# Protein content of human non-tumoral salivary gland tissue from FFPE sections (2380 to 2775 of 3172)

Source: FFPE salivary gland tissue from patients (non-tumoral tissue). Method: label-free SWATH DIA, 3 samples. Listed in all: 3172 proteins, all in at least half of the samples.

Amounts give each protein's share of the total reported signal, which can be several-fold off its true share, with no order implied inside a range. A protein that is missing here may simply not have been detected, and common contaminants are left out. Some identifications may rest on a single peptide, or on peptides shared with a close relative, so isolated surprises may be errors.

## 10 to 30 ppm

| gene | accession | protein name |
| --- | --- | --- |
| ARRB1 | P49407 | Beta-arrestin-1 |
| BAIAP2 | Q9UQB8 | BAR/IMD domain-containing adapter protein 2 |
| COL4A2 | P08572 | Collagen alpha-2(IV) chain |
| CYP27A1 | Q02318 | Sterol 26-hydroxylase, mitochondrial |
| DAZAP1 | Q96EP5 | DAZ-associated protein 1 |
| DNAJB1 | P25685 | DnaJ homolog subfamily B member 1 |
| DNAJC11 | Q9NVH1 | DnaJ homolog subfamily C member 11 |
| DR1 | Q01658 | Protein Dr1 |
| ELP3 | Q9H9T3 | Elongator complex protein 3 |
| FKBP9 | O95302 | Peptidyl-prolyl cis-trans isomerase FKBP9 |
| GOLPH3L | Q9H4A5 | Golgi phosphoprotein 3-like |
| H2AX | P16104 | Histone H2AX |
| MTCH1 | Q9NZJ7 | Mitochondrial carrier homolog 1 |
| PICALM | Q13492 | Phosphatidylinositol-binding clathrin assembly protein |
| POFUT1 | Q9H488 | GDP-fucose protein O-fucosyltransferase 1 |
| PPM1B | O75688 | Protein phosphatase 1B |
| PSTPIP1 | O43586 | Proline-serine-threonine phosphatase-interacting protein 1 |
| PUM1 | Q14671 | Pumilio homolog 1 |
| RTL8B | Q17RB0 | Retrotransposon Gag-like protein 8B |
| SAP18 | O00422 | Histone deacetylase complex subunit SAP18 |
| SDSL | Q96GA7 | Serine dehydratase-like |
| SEC24D | O94855 | Protein transport protein Sec24D |
| SLC9A1 | P19634 | Sodium/hydrogen exchanger 1 |
| SPP2 | Q13103 | Secreted phosphoprotein 24 |
| STX16 | O14662 | Syntaxin-16 |
| TRIR | Q9BQ61 | Telomerase RNA component interacting RNase |
| TRMT61A | Q96FX7 | tRNA (adenine(58)-N(1))-methyltransferase catalytic subunit TRMT61A |
| WDR91 | A4D1P6 | WD repeat-containing protein 91 |

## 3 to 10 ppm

| symbol | accession | protein |
| --- | --- | --- |
| ABAT | P80404 | 4-aminobutyrate aminotransferase, mitochondrial |
| ABCC1 | P33527 | Multidrug resistance-associated protein 1 |
| ABCD1 | P33897 | ATP-binding cassette sub-family D member 1 |
| ACAA1 | P09110 | 3-ketoacyl-CoA thiolase, peroxisomal |
| ACIN1 | Q9UKV3 | Apoptotic chromatin condensation inducer in the nucleus |
| ACOT7 | O00154 | Cytosolic acyl coenzyme A thioester hydrolase |
| ACOX3 | O15254 | Peroxisomal acyl-coenzyme A oxidase 3 |
| ACTR1A | P61163 | Alpha-centractin |
| ACYP2 | P14621 | Acylphosphatase-2 |
| AFM | P43652 | Afamin |
| AKAP1 | Q92667 | A-kinase anchor protein 1, mitochondrial |
| AKAP17A | Q02040 | A-kinase anchor protein 17A |
| ALG9 | Q9H6U8 | Alpha-1,2-mannosyltransferase ALG9 |
| ANK1 | P16157 | Ankyrin-1 |
| AP1G1 | O43747 | AP-1 complex subunit gamma-1 |
| AP3D1 | O14617 | AP-3 complex subunit delta-1 |
| APOBR | Q0VD83 | Apolipoprotein B receptor |
| APP | P05067 | Amyloid-beta precursor protein |
| AQP1 | P29972 | Aquaporin-1 |
| ARFGEF2 | Q9Y6D5 | Brefeldin A-inhibited guanine nucleotide-exchange protein 2 |
| ATAD1 | Q8NBU5 | Outer mitochondrial transmembrane helix translocase |
| ATL2 | Q8NHH9 | Atlastin-2 |
| ATP2C1 | P98194 | Calcium-transporting ATPase type 2C member 1 |
| ATP6AP1 | Q15904 | V-type proton ATPase subunit S1 |
| B4GALT7 | Q9UBV7 | Beta-1,4-galactosyltransferase 7 |
| BABAM1 | Q9NWV8 | BRISC and BRCA1-A complex member 1 |
| BAX | Q07812 | Apoptosis regulator BAX |
| BET1 | O15155 | BET1 homolog |
| BLMH | Q13867 | Bleomycin hydrolase |
| BOLA2 | Q9H3K6 | BolA-like protein 2 |
| C11orf68 | Q9H3H3 | UPF0696 protein C11orf68 |
| C1R | P00736 | Complement C1r subcomponent |
| C1S | P09871 | Complement C1s subcomponent |
| C2 | P06681 | Complement C2 |
| CASP8 | Q14790 | Caspase-8 |
| CAVIN3 | Q969G5 | Caveolae-associated protein 3 |
| CBFB | Q13951 | Core-binding factor subunit beta |
| CBX1 | P83916 | Chromobox protein homolog 1 |
| CCDC50 | Q8IVM0 | Coiled-coil domain-containing protein 50 |
| CD5L | O43866 | CD5 antigen-like |
| CD82 | P27701 | CD82 antigen |
| CDK11B | P21127 | Cyclin-dependent kinase 11B |
| CERS2 | Q96G23 | Ceramide synthase 2 |
| CFAP20 | Q9Y6A4 | Cilia- and flagella-associated protein 20 |
| CIAPIN1 | Q6FI81 | Anamorsin |
| CIB1 | Q99828 | Calcium and integrin-binding protein 1 |
| CLEC11A | Q9Y240 | C-type lectin domain family 11 member A |
| CLIC2 | O15247 | Chloride intracellular channel protein 2 |
| CLIC3 | O95833 | Chloride intracellular channel protein 3 |
| CNOT1 | A5YKK6 | CCR4-NOT transcription complex subunit 1 |
| COBL | O75128 | Protein cordon-bleu |
| COG8 | Q96MW5 | Conserved oligomeric Golgi complex subunit 8 |
| COMMD3 | Q9UBI1 | COMM domain-containing protein 3 |
| COMMD9 | Q9P000 | COMM domain-containing protein 9 |
| COX20 | Q5RI15 | Cytochrome c oxidase assembly protein COX20, mitochondrial |
| COX7A2L | O14548 | Cytochrome c oxidase subunit 7A2-like, mitochondrial |
| CRIP1 | P50238 | Cysteine-rich protein 1 |
| CRTAP | O75718 | Cartilage-associated protein |
| CSNK2A2 | P19784 | Casein kinase II subunit alpha' |
| CTBP2 | P56545 | C-terminal-binding protein 2 |
| CTSH | P09668 | Pro-cathepsin H |
| CTSS | P25774 | Cathepsin S |
| CUL4A | Q13619 | Cullin-4A |
| CYP51A1 | Q16850 | Lanosterol 14-alpha demethylase |
| DBNL | Q9UJU6 | Drebrin-like protein |
| DCAKD | Q8WVC6 | Dephospho-CoA kinase domain-containing protein |
| DCLK1 | O15075 | Serine/threonine-protein kinase DCLK1 |
| DDX23 | Q9BUQ8 | Probable ATP-dependent RNA helicase DDX23 |
| DEK | P35659 | Protein DEK |
| DGKA | P23743 | Diacylglycerol kinase alpha |
| DHODH | Q02127 | Dihydroorotate dehydrogenase (quinone), mitochondrial |
| DHRS7B | Q6IAN0 | Dehydrogenase/reductase SDR family member 7B |
| DHX16 | O60231 | Pre-mRNA-splicing factor ATP-dependent RNA helicase DHX16 |
| DHX30 | Q7L2E3 | ATP-dependent RNA helicase DHX30 |
| DIDO1 | Q9BTC0 | Death-inducer obliterator 1 |
| DMTN | Q08495 | Dematin |
| DNAJB6 | O75190 | DnaJ homolog subfamily B member 6 |
| DNAJC13 | O75165 | DnaJ homolog subfamily C member 13 |
| DRAP1 | Q14919 | Dr1-associated corepressor |
| DRG2 | P55039 | Developmentally-regulated GTP-binding protein 2 |
| DSTN | P60981 | Destrin |
| EEFSEC | P57772 | Selenocysteine-specific elongation factor |
| EIF2A | Q9BY44 | Eukaryotic translation initiation factor 2A |
| EIF2B3 | Q9NR50 | Translation initiation factor eIF2B subunit gamma |
| EIF2D | P41214 | Eukaryotic translation initiation factor 2D |
| EIF4E2 | O60573 | Eukaryotic translation initiation factor 4E type 2 |
| ELAPOR1 | Q6UXG2 | Endosome/lysosome-associated apoptosis and autophagy regulator 1 |
| ELMO1 | Q92556 | Engulfment and cell motility protein 1 |
| ELOVL1 | Q9BW60 | Very long chain fatty acid elongase 1 |
| EMC10 | Q5UCC4 | ER membrane protein complex subunit 10 |
| EMC2 | Q15006 | ER membrane protein complex subunit 2 |
| EMC4 | Q5J8M3 | ER membrane protein complex subunit 4 |
| EMILIN3 | Q9NT22 | EMILIN-3 |
| ENSA | O43768 | Alpha-endosulfine |
| ENTPD5 | O75356 | Nucleoside diphosphate phosphatase ENTPD5 |
| EPB41L3 | Q9Y2J2 | Band 4.1-like protein 3 |
| EPB42 | P16452 | Protein 4.2 |
| EPS15 | P42566 | Epidermal growth factor receptor substrate 15 |
| ERGIC2 | Q96RQ1 | Endoplasmic reticulum-Golgi intermediate compartment protein 2 |
| ERH | P84090 | Enhancer of rudimentary homolog |
| EVPL | Q92817 | Envoplakin |
| EXOC5 | O00471 | Exocyst complex component 5 |
| EXOSC10 | Q01780 | Exosome complex component 10 |
| EXOSC3 | Q9NQT5 | Exosome complex component RRP40 |
| FAAH | O00519 | Fatty-acid amide hydrolase 1 |
| FAM114A2 | Q9NRY5 | Protein FAM114A2 |
| FAM3C | Q92520 | Protein FAM3C |
| FAM98A | Q8NCA5 | Protein FAM98A |
| FAR1 | Q8WVX9 | Fatty acyl-CoA reductase 1 |
| FBXO6 | Q9NRD1 | F-box only protein 6 |
| FCER1G | P30273 | High affinity immunoglobulin epsilon receptor subunit gamma |
| FCGR3A | P08637 | Low affinity immunoglobulin gamma Fc region receptor III-A |
| FDX1 | P10109 | Adrenodoxin, mitochondrial |
| FERMT2 | Q96AC1 | Fermitin family homolog 2 |
| FFAR4 | Q5NUL3 | Free fatty acid receptor 4 |
| FKBP15 | Q5T1M5 | FK506-binding protein 15 |
| FKBP8 | Q14318 | Peptidyl-prolyl cis-trans isomerase FKBP8 |
| FLII | Q13045 | Protein flightless-1 homolog |
| FMNL1 | O95466 | Formin-like protein 1 |
| FNDC3A | Q9Y2H6 | Fibronectin type-III domain-containing protein 3A |
| FOXK2 | Q01167 | Forkhead box protein K2 |
| FRYL | O94915 | Protein furry homolog-like |
| FTO | Q9C0B1 | Alpha-ketoglutarate-dependent dioxygenase FTO |
| FUNDC2 | Q9BWH2 | FUN14 domain-containing protein 2 |
| GALNS | P34059 | N-acetylgalactosamine-6-sulfatase |
| GALNT2 | Q10471 | Polypeptide N-acetylgalactosaminyltransferase 2 |
| GATB | O75879 | Glutamyl-tRNA(Gln) amidotransferase subunit B, mitochondrial |
| GBP1 | P32455 | Guanylate-binding protein 1 |
| GCC1 | Q96CN9 | GRIP and coiled-coil domain-containing protein 1 |
| GIGYF1 | O75420 | GRB10-interacting GYF protein 1 |
| GLRX5 | Q86SX6 | Glutaredoxin-related protein 5, mitochondrial |
| GMIP | Q9P107 | GEM-interacting protein |
| GNL1 | P36915 | Guanine nucleotide-binding protein-like 1 |
| GOLT1B | Q9Y3E0 | Vesicle transport protein GOT1B |
| GOPC | Q9HD26 | Golgi-associated PDZ and coiled-coil motif-containing protein |
| GPAA1 | O43292 | GPI-anchor transamidase component GPAA1 |
| GRHPR | Q9UBQ7 | Glyoxylate reductase/hydroxypyruvate reductase |
| GRSF1 | Q12849 | G-rich sequence factor 1 |
| GRWD1 | Q9BQ67 | Glutamate-rich WD repeat-containing protein 1 |
| GSTT1 | P30711 | Glutathione S-transferase theta-1 |
| H1-2 | P16403 | Histone H1.2 |
| HBS1L | Q9Y450 | HBS1-like protein |
| HCK | P08631 | Tyrosine-protein kinase HCK |
| HECTD3 | Q5T447 | E3 ubiquitin-protein ligase HECTD3 |
| HEXIM1 | O94992 | Protein HEXIM1 |
| HINT1 | P49773 | Adenosine 5'-monophosphoramidase HINT1 |
| HLA-C | P10321 | HLA class I histocompatibility antigen, C alpha chain |
| HLA-DPA1 | P20036 | HLA class II histocompatibility antigen, DP alpha 1 chain |
| HOOK3 | Q86VS8 | Protein Hook homolog 3 |
| HPF1 | Q9NWY4 | Histone PARylation factor 1 |
| HRAS | P01112 | GTPase HRas |
| HSD17B8 | Q92506 | (3R)-3-hydroxyacyl-CoA dehydrogenase |
| IBA57 | Q5T440 | Iron-sulfur cluster assembly factor IBA57, mitochondrial |
| IFIT2 | P09913 | Interferon-induced protein with tetratricopeptide repeats 2 |
| IGF2BP2 | Q9Y6M1 | Insulin-like growth factor 2 mRNA-binding protein 2 |
| IGHV3-23 | P01764 | Immunoglobulin heavy variable 3-23 |
| IGHV5-51 | A0A0C4DH38 | Immunoglobulin heavy variable 5-51 |
| IL1RL2 | Q9HB29 | Interleukin-1 receptor-like 2 |
| IL4I1 | Q96RQ9 | L-amino-acid oxidase |
| ILK | Q13418 | Scaffold protein ILK |
| INTS13 | Q9NVM9 | Integrator complex subunit 13 |
| IRF2BPL | Q9H1B7 | Probable E3 ubiquitin-protein ligase IRF2BPL |
| ITGA1 | P56199 | Integrin alpha-1 |
| ITGAX | P20702 | Integrin alpha-X |
| ITGB5 | P18084 | Integrin beta-5 |
| JAGN1 | Q8N5M9 | Protein jagunal homolog 1 |
| KHNYN | O15037 | Protein KHNYN |
| KLC1 | Q07866 | Kinesin light chain 1 |
| KPNA1 | P52294 | Importin subunit alpha-5 |
| LARP4B | Q92615 | La-related protein 4B |
| LEMD2 | Q8NC56 | LEM domain-containing protein 2 |
| LGALS7 | P47929 | Galectin-7 |
| LGALSL | Q3ZCW2 | Galectin-related protein |
| LIG3 | P49916 | DNA ligase 3 |
| LNPK | Q9C0E8 | Endoplasmic reticulum junction formation protein lunapark |
| LPP | Q93052 | Lipoma-preferred partner |
| LRCH4 | O75427 | Leucine-rich repeat and calponin homology domain-containing protein 4 |
| LRRC70 | Q7Z2Q7 | Leucine-rich repeat-containing protein 70 |
| LSM14A | Q8ND56 | Protein LSM14 homolog A |
| LSM8 | O95777 | U6 snRNA-associated Sm-like protein LSm8 |
| LTBP2 | Q14767 | Latent-transforming growth factor beta-binding protein 2 |
| MAB21L4 | Q08AI8 | Protein mab-21-like 4 |
| MAP2K2 | P36507 | Dual specificity mitogen-activated protein kinase kinase 2 |
| MAP2K4 | P45985 | Dual specificity mitogen-activated protein kinase kinase 4 |
| MAP7D1 | Q3KQU3 | MAP7 domain-containing protein 1 |
| MAPKAPK2 | P49137 | MAP kinase-activated protein kinase 2 |
| MBNL1 | Q9NR56 | Muscleblind-like protein 1 |
| MCM7 | P33993 | DNA replication licensing factor MCM7 |
| ME1 | P48163 | NADP-dependent malic enzyme |
| MEPCE | Q7L2J0 | 7SK snRNA methylphosphate capping enzyme |
| METAP2 | P50579 | Methionine aminopeptidase 2 |
| MMP7 | P09237 | Matrilysin |
| MOV10 | Q9HCE1 | Helicase MOV-10 |
| MPDU1 | O75352 | Mannose-P-dolichol utilization defect 1 protein |
| MPG | P29372 | DNA-3-methyladenine glycosylase |
| MPI | P34949 | Mannose-6-phosphate isomerase |
| MPZL1 | O95297 | Myelin protein zero-like protein 1 |
| MROH1 | Q8NDA8 | Maestro heat-like repeat-containing protein family member 1 |
| MRPL1 | Q9BYD6 | Large ribosomal subunit protein uL1m |
| MRPL12 | P52815 | Large ribosomal subunit protein bL12m |
| MRPL18 | Q9H0U6 | Large ribosomal subunit protein uL18m |
| MRPL33 | O75394 | Large ribosomal subunit protein bL33m |
| MRPL43 | Q8N983 | Large ribosomal subunit protein mL43 |
| MRPL50 | Q8N5N7 | Large ribosomal subunit protein mL50 |
| MRPL55 | Q7Z7F7 | Large ribosomal subunit protein mL55 |
| MRPS11 | P82912 | Small ribosomal subunit protein uS11m |
| MRPS23 | Q9Y3D9 | Small ribosomal subunit protein mS23 |
| MRPS27 | Q92552 | Small ribosomal subunit protein mS27 |
| MRPS35 | P82673 | Small ribosomal subunit protein mS35 |
| MSH2 | P43246 | DNA mismatch repair protein Msh2 |
| MSI2 | Q96DH6 | RNA-binding protein Musashi homolog 2 |
| MT-ND5 | P03915 | NADH-ubiquinone oxidoreductase chain 5 |
| MTARC2 | Q969Z3 | Mitochondrial amidoxime reducing component 2 |
| MUCL1 | Q96DR8 | Mucin-like protein 1 |
| MXRA7 | P84157 | Matrix-remodeling-associated protein 7 |
| MYH14 | Q7Z406 | Myosin-14 |
| MYO18A | Q92614 | Unconventional myosin-XVIIIa |
| NACC1 | Q96RE7 | Nucleus accumbens-associated protein 1 |
| NARS2 | Q96I59 | Asparaginyl-tRNA synthetase |
| NF1 | P21359 | Neurofibromin |
| NFIA | Q12857 | Nuclear factor 1 A-type |
| NFIC | P08651 | Nuclear factor 1 C-type |
| NFU1 | Q9UMS0 | NFU1 iron-sulfur cluster scaffold homolog, mitochondrial |
| NFYC | Q13952 | Nuclear transcription factor Y subunit gamma |
| NPC2 | P61916 | NPC intracellular cholesterol transporter 2 |
| NPL | Q9BXD5 | N-acetylneuraminate lyase |
| NRBP1 | Q9UHY1 | Nuclear receptor-binding protein |
| NRF1 | Q16656 | Nuclear respiratory factor 1 |
| NT5DC2 | Q9H857 | 5'-nucleotidase domain-containing protein 2 |
| NUBP2 | Q9Y5Y2 | Cytosolic Fe-S cluster assembly factor NUBP2 |
| NUP160 | Q12769 | Nuclear pore complex protein Nup160 |
| NUP188 | Q5SRE5 | Nucleoporin NUP188 |
| NUP214 | P35658 | Nuclear pore complex protein Nup214 |
| NUP62 | P37198 | Nuclear pore glycoprotein p62 |
| OSTC | Q9NRP0 | Oligosaccharyltransferase complex subunit OSTC |
| OXA1L | Q15070 | Mitochondrial inner membrane protein OXA1L |
| PANK4 | Q9NVE7 | 4'-phosphopantetheine phosphatase |
| PAWR | Q96IZ0 | PRKC apoptosis WT1 regulator protein |
| PECAM1 | P16284 | Platelet endothelial cell adhesion molecule |
| PFDN5 | Q99471 | Prefoldin subunit 5 |
| PGLYRP1 | O75594 | Peptidoglycan recognition protein 1 |
| PHKA1 | P46020 | Phosphorylase b kinase regulatory subunit alpha, skeletal muscle isoform |
| PIR | O00625 | Pirin |
| PITHD1 | Q9GZP4 | PITH domain-containing protein 1 |
| PKP2 | Q99959 | Plakophilin-2 |
| PLCD1 | P51178 | 1-phosphatidylinositol 4,5-bisphosphate phosphodiesterase delta-1 |
| PMPCB | O75439 | Mitochondrial-processing peptidase subunit beta |
| PNKD | Q8N490 | Probable thioesterase PNKD |
| PNKP | Q96T60 | Bifunctional polynucleotide phosphatase/kinase |
| PODXL | O00592 | Podocalyxin |
| PON3 | Q15166 | Serum paraoxonase/lactonase 3 |
| PPP1R8 | Q12972 | Nuclear inhibitor of protein phosphatase 1 |
| PPP2R5D | Q14738 | Serine/threonine-protein phosphatase 2A 56 kDa regulatory subunit delta isoform |
| PPP3CA | Q08209 | Protein phosphatase 3 catalytic subunit alpha |
| PPP4R3A | Q6IN85 | Serine/threonine-protein phosphatase 4 regulatory subunit 3A |
| PRAF2 | O60831 | PRA1 family protein 2 |
| PROM1 | O43490 | Prominin-1 |
| PRPF38A | Q8NAV1 | Pre-mRNA-splicing factor 38A |
| PRPF40A | O75400 | Pre-mRNA-processing factor 40 homolog A |
| PRRC2C | Q9Y520 | Protein PRRC2C |
| PSCA | O43653 | Prostate stem cell antigen |
| PSMG1 | O95456 | Proteasome assembly chaperone 1 |
| PTRH2 | Q9Y3E5 | Peptidyl-tRNA hydrolase 2, mitochondrial |
| RAB2B | Q8WUD1 | Ras-related protein Rab-2B |
| RABGAP1 | Q9Y3P9 | Rab GTPase-activating protein 1 |
| RANBP3 | Q9H6Z4 | Ran-binding protein 3 |
| RARRES1 | P49788 | Retinoic acid receptor responder protein 1 |
| RBBP4 | Q09028 | Histone-binding protein RBBP4 |
| RBBP9 | O75884 | Serine hydrolase RBBP9 |
| RBM15 | Q96T37 | RNA-binding protein 15 |
| RELCH | Q9P260 | RAB11-binding protein RELCH |
| RENBP | P51606 | N-acylglucosamine 2-epimerase |
| RER1 | O15258 | Protein RER1 |
| RFC5 | P40937 | Replication factor C subunit 5 |
| RHD | Q02161 | Blood group Rh(D) polypeptide |
| RIPK1 | Q13546 | Receptor-interacting serine/threonine-protein kinase 1 |
| ROCK2 | O75116 | Rho-associated protein kinase 2 |
| RPL24 | P83731 | Large ribosomal subunit protein eL24 |
| RPS6KA1 | Q15418 | Ribosomal protein S6 kinase alpha-1 |
| RSL1D1 | O76021 | Ribosomal L1 domain-containing protein 1 |
| S100A14 | Q9HCY8 | Protein S100-A14 |
| SBF1 | O95248 | Myotubularin-related protein 5 |
| SDCBP | O00560 | Syntenin-1 |
| SDR39U1 | Q9NRG7 | Epimerase family protein SDR39U1 |
| SEC14L2 | O76054 | SEC14-like protein 2 |
| SEC23A | Q15436 | Protein transport protein Sec23A |
| SEC24B | O95487 | Protein transport protein Sec24B |
| SEPTIN8 | Q92599 | Septin-8 |
| SERHL2 | Q9H4I8 | Serine hydrolase-like protein 2 |
| SF3A3 | Q12874 | Splicing factor 3A subunit 3 |
| SF3B4 | Q15427 | Splicing factor 3B subunit 4 |
| SF3B5 | Q9BWJ5 | Splicing factor 3B subunit 5 |
| SF3B6 | Q9Y3B4 | Splicing factor 3B subunit 6 |
| SH3KBP1 | Q96B97 | SH3 domain-containing kinase-binding protein 1 |
| SKIC3 | Q6PGP7 | Superkiller complex protein 3 |
| SLC16A3 | O15427 | Monocarboxylate transporter 4 |
| SLC34A2 | O95436 | Sodium-dependent phosphate transport protein 2B |
| SLC35E1 | Q96K37 | Solute carrier family 35 member E1 |
| SLC35F6 | Q8N357 | Solute carrier family 35 member F6 |
| SLC44A2 | Q8IWA5 | Choline transporter-like protein 2 |
| SMARCA5 | O60264 | SWI/SNF-related matrix-associated actin-dependent regulator of chromatin subfamily A member 5 |
| SMC1A | Q14683 | Structural maintenance of chromosomes protein 1A |
| SMC3 | Q9UQE7 | Structural maintenance of chromosomes protein 3 |
| SNRNP40 | Q96DI7 | U5 small nuclear ribonucleoprotein 40 kDa protein |
| SNRPD1 | P62314 | Small nuclear ribonucleoprotein Sm D1 |
| SNRPF | P62306 | Small nuclear ribonucleoprotein F |
| SNU13 | P55769 | NHP2-like protein 1 |
| SNW1 | Q13573 | SNW domain-containing protein 1 |
| SNX17 | Q15036 | Sorting nexin-17 |
| SNX33 | Q8WV41 | Sorting nexin-33 |
| SON | P18583 | Protein SON |
| STK26 | Q9P289 | Serine/threonine-protein kinase 26 |
| STXBP2 | Q15833 | Syntaxin-binding protein 2 |
| STXBP3 | O00186 | Syntaxin-binding protein 3 |
| SUGT1 | Q9Y2Z0 | Protein SGT1 homolog |
| SUPT16H | Q9Y5B9 | FACT complex subunit SPT16 |
| SUPT5H | O00267 | Transcription elongation factor SPT5 |
| SYMPK | Q92797 | Symplekin |
| TBC1D15 | Q8TC07 | TBC1 domain family member 15 |
| TBC1D4 | O60343 | TBC1 domain family member 4 |
| TBCD | Q9BTW9 | Tubulin-specific chaperone D |
| TC2N | Q8N9U0 | Tandem C2 domains nuclear protein |
| TCEA1 | P23193 | Transcription elongation factor A protein 1 |
| TCEAL3 | Q969E4 | Transcription elongation factor A protein-like 3 |
| TIAL1 | Q01085 | Nucleolysin TIAR |
| TIGAR | Q9NQ88 | Fructose-2,6-bisphosphatase TIGAR |
| TIMM22 | Q9Y584 | Mitochondrial import inner membrane translocase subunit Tim22 |
| TIMMDC1 | Q9NPL8 | Complex I assembly factor TIMMDC1, mitochondrial |
| TM9SF4 | Q92544 | Transmembrane 9 superfamily member 4 |
| TMED4 | Q7Z7H5 | Transmembrane emp24 domain-containing protein 4 |
| TMEM165 | Q9HC07 | Putative divalent cation/proton antiporter TMEM165 |
| TMEM30B | Q3MIR4 | Cell cycle control protein 50B |
| TMEM65 | Q6PI78 | Transmembrane protein 65 |
| TMEM70 | Q9BUB7 | Transmembrane protein 70, mitochondrial |
| TMLHE | Q9NVH6 | Trimethyllysine dioxygenase, mitochondrial |
| TMOD1 | P28289 | Tropomodulin-1 |
| TNFAIP8 | O95379 | Tumor necrosis factor alpha-induced protein 8 |
| TOMM40 | O96008 | Mitochondrial import receptor subunit TOM40 homolog |
| TOR1AIP1 | Q5JTV8 | Torsin-1A-interacting protein 1 |
| TP53I11 | O14683 | Tumor protein p53-inducible protein 11 |
| TPM2 | P07951 | Tropomyosin beta chain |
| TPPP3 | Q9BW30 | Tubulin polymerization-promoting protein family member 3 |
| TPR | P12270 | Nucleoprotein TPR |
| TRAPPC4 | Q9Y296 | Trafficking protein particle complex subunit 4 |
| TRMT1 | Q9NXH9 | tRNA (guanine(26)-N(2))-dimethyltransferase |
| TSPAN8 | P19075 | Tetraspanin-8 |
| TXLNA | P40222 | Alpha-taxilin |
| TXNRD2 | Q9NNW7 | Thioredoxin reductase 2, mitochondrial |
| UAP1L1 | Q3KQV9 | UDP-N-acetylhexosamine pyrophosphorylase-like protein 1 |
| UBE2L6 | O14933 | Ubiquitin/ISG15-conjugating enzyme E2 L6 |
| UBE3C | Q15386 | Ubiquitin-protein ligase E3C |
| UBE4A | Q14139 | Ubiquitin conjugation factor E4 A |
| UBQLN2 | Q9UHD9 | Ubiquilin-2 |
| UNC119B | A6NIH7 | Protein unc-119 homolog B |
| UNC13D | Q70J99 | Protein unc-13 homolog D |
| URI1 | O94763 | Unconventional prefoldin RPB5 interactor 1 |
| USP39 | Q53GS9 | Ubiquitin carboxyl-terminal hydrolase 39 |
| VPS26B | Q4G0F5 | Vacuolar protein sorting-associated protein 26B |
| VPS37C | A5D8V6 | Vacuolar protein sorting-associated protein 37C |
| VPS4B | O75351 | Vacuolar protein sorting-associated protein 4B |
| VPS50 | Q96JG6 | Syndetin |
| WDFY1 | Q8IWB7 | WD repeat and FYVE domain-containing protein 1 |
| WDR37 | Q9Y2I8 | WD repeat-containing protein 37 |
| XPNPEP3 | Q9NQH7 | Xaa-Pro aminopeptidase 3 |
| XRN2 | Q9H0D6 | 5'-3' exoribonuclease 2 |
| YIF1A | O95070 | Protein YIF1A |
| ZC3H18 | Q86VM9 | Zinc finger CCCH domain-containing protein 18 |
| ZNF185 | O15231 | Zinc finger protein 185 |